Title: RPL15A – Large ribosomal subunit protein eL15, Candida albicans

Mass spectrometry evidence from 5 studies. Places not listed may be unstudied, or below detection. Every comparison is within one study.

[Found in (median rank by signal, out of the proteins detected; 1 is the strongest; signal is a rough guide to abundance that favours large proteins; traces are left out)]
- cultured cells [#43 of 3600 (3 studies, 41 to 55)]
- bone marrow-derived macrophages (Mus musculus with Candida albicans) [#430 of 9300 (1 study)]

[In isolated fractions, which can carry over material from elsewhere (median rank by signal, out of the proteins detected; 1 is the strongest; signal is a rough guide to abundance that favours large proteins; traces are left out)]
- cultured cells, mitochondria [#540 of 2000 (1 study)]